## davD, Glutarate-semialdehyde dehydrogenase, Pseudomonas putida [Q88RC0]

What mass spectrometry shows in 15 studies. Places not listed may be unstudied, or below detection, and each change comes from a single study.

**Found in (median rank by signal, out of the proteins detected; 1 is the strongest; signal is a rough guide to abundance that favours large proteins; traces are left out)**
  cultured cells	rank 200 of 2000 (15 studies, middle half 140 to 210)

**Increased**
  Pseudomonas putida KT2440 wild-type strain cultures | acetate vs glucose as carbon source | 1.7x (n=3)
  Pseudomonas putida KT2440 CRISPRi strains engineered for isoprenol production | CRISPRi PP_0368+PP_0751+PP_4189 vs control strain | 2x (n=3)
  Pseudomonas putida KT2440 CRISPRi strains engineered for isoprenol production | CRISPRi PP_0751+PP_4191 vs control strain | 2.1x (n=3)
  Pseudomonas putida KT2440 CRISPRi strains engineered for isoprenol production | CRISPRi PP_0751+PP_4192 vs control strain | 1.8x (n=3)